**PLEKHA5 Pleckstrin homology domain containing A5 in Canis lupus [E2RD14]**

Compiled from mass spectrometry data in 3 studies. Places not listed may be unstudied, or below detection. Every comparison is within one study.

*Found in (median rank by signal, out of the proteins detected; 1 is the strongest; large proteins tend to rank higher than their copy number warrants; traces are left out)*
endothelial colony-forming cells; #750 of 7200 (1 study)

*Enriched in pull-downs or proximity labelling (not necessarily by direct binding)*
BirA*-Afadin fusions vs BirA* alone — streptavidin pull-downs of biotinylated proteins from MDCK T23 cells — quantified only in Afadin BioID (n=2)
claudin 14 pull-down vs GFP alone — anti-GFP pull-downs from MDCK-C7 cells expressing tagged human claudins or GFP — 2.1× (n=4)
claudin 18.1 pull-down vs GFP alone — anti-GFP pull-downs from MDCK-C7 cells expressing tagged human claudins or GFP — 2× (n=4)
claudin 24 pull-down vs GFP alone — anti-GFP pull-downs from MDCK-C7 cells expressing tagged human claudins or GFP — 2.2× (n=4)
claudin 5 pull-down vs GFP alone — anti-GFP pull-downs from MDCK-C7 cells expressing tagged human claudins or GFP — 2.1× (n=4)
claudin 9 pull-down vs GFP alone — anti-GFP pull-downs from MDCK-C7 cells expressing tagged human claudins or GFP — 2.2× (n=4)